== Caenorhabditis elegans pars-2 – Probable proline--tRNA ligase, mitochondrial ==

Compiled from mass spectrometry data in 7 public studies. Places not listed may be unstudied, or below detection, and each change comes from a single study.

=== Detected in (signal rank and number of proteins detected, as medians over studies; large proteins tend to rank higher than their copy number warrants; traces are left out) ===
* whole organism [no. 2900 of 5300 (1 study)]
* whole body [no. 2900 of 5100 (3 studies, 230 to 3000)]
* whole animal [no. 3100 of 5000 (3 studies, 2700 to 3300)]